# Aass (Alpha-aminoadipic semialdehyde synthase, mitochondrial) in Rattus norvegicus

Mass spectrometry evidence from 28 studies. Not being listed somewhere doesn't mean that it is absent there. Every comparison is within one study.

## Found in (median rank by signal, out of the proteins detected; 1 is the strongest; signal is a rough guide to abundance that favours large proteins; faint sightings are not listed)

kidney tubules; rank 340 of 5900 (1 study)
glomerulus; rank 600 of 6200 (1 study)
liver; rank 480 of 3000 (14 studies, middle half 290 to 540)
kidney; rank 640 of 4000 (6 studies, 330 to 950)
primary hepatocytes; rank 650 of 2200 (1 study)
submandibular gland; rank 1000 of 4700 (1 study)
R28 cells; rank 1900 of 4200 (1 study)
frontal cortex; rank 2700 of 6700 (1 study)
spinal cord; rank 3100 of 7100 (1 study)
hippocampus; rank 5000 of 8500 (2 studies, 4700 to 5300)

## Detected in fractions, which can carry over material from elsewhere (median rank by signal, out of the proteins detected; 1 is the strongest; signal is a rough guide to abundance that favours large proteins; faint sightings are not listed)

outer renal cortex, depleted of abundant proteins; rank 240 of 1500 (1 study)
juxtamedullary renal cortex, depleted of abundant proteins; rank 260 of 1500 (1 study)
liver, microsomes; rank 1400 of 5400 (1 study)

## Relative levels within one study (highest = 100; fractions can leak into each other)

liver 100, kidney 100, testis 2, brain 2
kidney 100, testis 5

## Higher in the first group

cerebral arteries of spontaneously hypertensive rats vs cerebral arteries of Wistar Kyoto rats; spontaneously hypertensive vs normotensive Wistar Kyoto rats at 30 weeks: 1.8× (n=4)

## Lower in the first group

membrane-enriched fraction of rat L6 myoblast cell line differentiated into myotubes; 3 days of differentiation vs undifferentiated myoblasts: 1.4× (n=3)

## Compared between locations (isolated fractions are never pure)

Rattus norvegicus; brain vs liver: quantified only in liver (n=3)
Rattus norvegicus; kidney vs lung: 24× higher (n=8, technical repeats)
Rattus norvegicus; tubules vs glomeruli, after ex vivo perifusion: 2.6× higher (n=3)
Rattus norvegicus; liver vs brain: 32× higher (n=8, technical repeats)
Rattus norvegicus; lung vs kidney: quantified only in kidney (n=4)
Rattus norvegicus; testis vs liver, both fresh frozen: 9.4× lower (n=4)
Rattus norvegicus; testis vs kidney: 16× lower (n=4)
Rattus norvegicus; testis vs liver: quantified only in liver (n=3)